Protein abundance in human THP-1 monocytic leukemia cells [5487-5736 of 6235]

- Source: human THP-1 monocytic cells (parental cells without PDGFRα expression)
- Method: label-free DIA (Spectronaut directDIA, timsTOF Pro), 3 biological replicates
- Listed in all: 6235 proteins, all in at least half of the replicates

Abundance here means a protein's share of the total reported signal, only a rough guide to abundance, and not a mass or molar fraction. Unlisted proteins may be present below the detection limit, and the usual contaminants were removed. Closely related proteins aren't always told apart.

- ALKBH4 — 14 ppm
- INPP4A — 14 ppm
- TTC17 — 14 ppm
- RAD54B — 14 ppm
- CDS2 — 14 ppm
- ACBD5 — 14 ppm
- TAX1BP3 — 14 ppm
- MRPL33 — 14 ppm
- SPATA20 — 14 ppm
- NOTCH2 — 14 ppm
- GON4L — 14 ppm
- USP34 — 14 ppm
- TRPM7 — 14 ppm
- RCHY1 — 14 ppm
- ZGPAT — 14 ppm
- DPH7 — 14 ppm
- MUS81 — 14 ppm
- KLHDC4 — 14 ppm
- TBXAS1 — 14 ppm
- ZNF511 — 13 ppm
- MYSM1 — 13 ppm
- CSNK1G2 — 13 ppm
- OARD1 — 13 ppm
- UBE3B — 13 ppm
- SCMH1 — 13 ppm
- ANKRD13D — 13 ppm
- HMBOX1 — 13 ppm
- KANSL3 — 13 ppm
- CCDC134 — 13 ppm
- CTTNBP2NL — 13 ppm
- MDP1 — 13 ppm
- RINT1 — 13 ppm
- ENTR1 — 13 ppm
- RABEPK — 13 ppm, found in 2 of 3
- AMFR — 13 ppm
- DMXL2 — 13 ppm
- SYAP1 — 13 ppm
- PSTPIP2 — 13 ppm
- KLHL42 — 13 ppm
- BTD — 13 ppm
- MIS18BP1 — 13 ppm
- ELP5 — 13 ppm
- EFCAB14 — 13 ppm
- FAM177A1 — 13 ppm
- TIMP1 — 13 ppm, found in 2 of 3
- TBCK — 13 ppm
- RNF121 — 13 ppm
- DGKA — 13 ppm
- SLC12A4 — 13 ppm
- ZNF865 — 13 ppm
- RILPL2 — 13 ppm
- PEX6 — 13 ppm
- NT5DC2 — 13 ppm
- PYROXD1 — 13 ppm
- ICMT — 13 ppm
- SKA1 — 13 ppm
- AZI2 — 13 ppm
- HPS4 — 13 ppm
- CACTIN — 13 ppm
- KIF20B — 13 ppm
- IQGAP2 — 13 ppm
- SH3BP5L — 13 ppm
- HJURP — 13 ppm
- FOXP2 — 13 ppm
- HEATR6 — 13 ppm
- SMPD2 — 13 ppm
- FKBPL — 13 ppm
- NXT2 — 13 ppm
- RMI1 — 13 ppm
- GABPB2 — 13 ppm
- FADS1 — 13 ppm
- DEPDC5 — 13 ppm
- CPSF4 — 13 ppm
- NUBPL — 13 ppm
- MASTL — 13 ppm
- RAD51 — 13 ppm
- C1orf50 — 13 ppm
- TYSND1 — 13 ppm
- RRAGC — 13 ppm
- LAMC1 — 13 ppm
- RBFOX2 — 13 ppm
- EXOC6B — 13 ppm
- UEVLD — 13 ppm
- CRYBG3 — 13 ppm
- ADAT3 — 13 ppm
- GOSR2 — 13 ppm
- HSDL1 — 13 ppm
- TBCEL — 13 ppm
- SP140L — 13 ppm
- JUNB — 13 ppm
- VPS13A — 13 ppm
- LIN37 — 13 ppm
- HPDL — 13 ppm
- LIN9 — 13 ppm
- MTFR1L — 13 ppm
- HCFC2 — 13 ppm
- AP5B1 — 13 ppm
- CYB5R2 — 13 ppm
- TRIM5 — 13 ppm
- PPM1H — 13 ppm
- FBN2 — 13 ppm
- GFAP — 13 ppm
- MYO1E — 13 ppm
- CDK5RAP1 — 13 ppm
- GORASP1 — 13 ppm
- FBXO28 — 13 ppm
- DPP8 — 13 ppm
- SMG5 — 13 ppm
- HDAC9 — 13 ppm
- SLC2A6 — 13 ppm
- INPP4B — 13 ppm
- BRPF1 — 13 ppm
- MIF4GD — 13 ppm
- COMMD1 — 13 ppm
- PRR14L — 13 ppm
- FRMD8 — 13 ppm
- TRAF3IP3 — 13 ppm
- KRIT1 — 13 ppm
- PPIP5K1 — 13 ppm
- GTF2H1 — 13 ppm
- PICK1 — 13 ppm
- WDTC1 — 13 ppm
- DPY19L1 — 13 ppm
- DCAF12 — 13 ppm
- SREBF2 — 13 ppm
- CRTC2 — 13 ppm
- RPP40 — 13 ppm
- MTBP — 13 ppm
- EPHB1 — 13 ppm
- SLC9A1 — 12 ppm
- Q9UF83 (Uncharacterized protein DKFZp434B061) — 12 ppm
- TEFM — 12 ppm
- TTC33 — 12 ppm
- POGLUT2 — 12 ppm
- FAM98C — 12 ppm
- FEM1B — 12 ppm
- CYBB — 12 ppm
- B4GAT1 — 12 ppm
- HLCS — 12 ppm
- TRPT1 — 12 ppm
- SNX8 — 12 ppm
- INPP5F — 12 ppm
- TIMP3 — 12 ppm
- PPM1L — 12 ppm
- ATF6B — 12 ppm
- GPBP1L1 — 12 ppm
- NFXL1 — 12 ppm
- SLC5A6 — 12 ppm
- CIR1 — 12 ppm, found in 2 of 3
- WDR24 — 12 ppm
- CLDND1 — 12 ppm
- XPC — 12 ppm
- TCF20 — 12 ppm
- LONP2 — 12 ppm
- KBTBD2 — 12 ppm
- DLGAP4 — 12 ppm
- PIGO — 12 ppm
- PFKM — 12 ppm
- DPH2 — 12 ppm
- SNX30 — 12 ppm
- PAPOLG — 12 ppm
- TLE1 — 12 ppm
- KAT2A — 12 ppm
- TRERF1 — 12 ppm
- DICER1 — 12 ppm
- ABL1 — 12 ppm
- TRADD — 12 ppm
- CHPT1 — 12 ppm
- GTF3C6 — 12 ppm
- UBN1 — 12 ppm
- FBXL8 — 12 ppm
- FBXO5 — 12 ppm
- CDK5RAP2 — 12 ppm
- MIB1 — 12 ppm
- AKR1C2 — 12 ppm
- NARS2 — 12 ppm
- PRNP — 12 ppm
- TBC1D8 — 12 ppm
- CMTM6 — 12 ppm
- TLE4 — 12 ppm
- PANX1 — 12 ppm
- RCCD1 — 12 ppm
- ECT2 — 12 ppm, found in 2 of 3
- CCNYL1 — 12 ppm
- PHKA2 — 12 ppm
- EME1 — 12 ppm
- FAM111A — 12 ppm
- PTPRA — 12 ppm
- GRPEL2 — 12 ppm
- ITPR2 — 12 ppm
- NAT14 — 12 ppm
- ARFRP1 — 12 ppm
- SHPRH — 12 ppm
- EIF1 — 12 ppm
- CDAN1 — 12 ppm
- PMS1 — 12 ppm
- PTDSS2 — 12 ppm
- FAT1 — 12 ppm
- ZNF593 — 12 ppm
- POGK — 12 ppm
- CYLD — 12 ppm
- TEC — 12 ppm
- SENP3 — 12 ppm
- ZNF740 — 12 ppm
- BCAR1 — 12 ppm
- TSEN34 — 12 ppm
- MPRIP — 12 ppm
- SLC9A6 — 12 ppm
- TUT7 — 12 ppm
- NDUFAF6 — 12 ppm
- PARD3 — 12 ppm
- CLSPN — 12 ppm
- IP6K1 — 12 ppm
- TUBB2A — 12 ppm, found in 2 of 3
- HAUS4 — 12 ppm
- ANKRD27 — 12 ppm
- TP53BP2 — 12 ppm
- INTS6L — 12 ppm
- NHLRC3 — 12 ppm
- PDK3 — 12 ppm
- ZBTB2 — 12 ppm
- TDRKH — 12 ppm
- PAFAH2 — 12 ppm
- TRIM26 — 12 ppm
- ZNF639 — 12 ppm
- DIABLO — 12 ppm
- ATAD5 — 12 ppm
- GPBP1 — 12 ppm
- AVEN — 11 ppm
- CASP8AP2 — 11 ppm
- ATAD2B — 11 ppm
- CA13 — 11 ppm
- AGO1 — 11 ppm
- URGCP — 11 ppm
- WHR1 — 11 ppm
- PRAME — 11 ppm
- RCE1 — 11 ppm
- CENPU — 11 ppm
- ABHD15 — 11 ppm
- VANGL1 — 11 ppm
- RECK — 11 ppm
- VPS13B — 11 ppm
- RASA2 — 11 ppm
- DNMT3A — 11 ppm
- B3GALT6 — 11 ppm
- WRAP53 — 11 ppm
- RNF25 — 11 ppm
- IFT74 — 11 ppm
- SCLT1 — 11 ppm
- B3GNT2 — 11 ppm